**Drosophila melanogaster Mybbp1A (Myb-binding protein 1A) [Q9W5E4]**

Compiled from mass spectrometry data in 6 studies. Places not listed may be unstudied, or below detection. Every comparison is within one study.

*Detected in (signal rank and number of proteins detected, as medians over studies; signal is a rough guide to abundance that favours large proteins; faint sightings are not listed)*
- S2R+ cells  #860 of 4200 (1 study)
- larva  #1900 of 5000 (1 study)
- prepupa  #3000 of 6900 (1 study)

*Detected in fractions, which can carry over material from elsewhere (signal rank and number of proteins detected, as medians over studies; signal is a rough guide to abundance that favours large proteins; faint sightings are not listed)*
- Kc167 cells, nucleus  #420 of 3600 (1 study)
- L2-4 cells, final pellet  #520 of 3300 (1 study)
- embryo, nucleus  #860 of 3600 (1 study)

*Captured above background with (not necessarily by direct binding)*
- UV crosslinked vs non-crosslinked, in oligo-dT polyA+ RNA pull-downs from Drosophila S2 cells: 6.4-fold (n=3)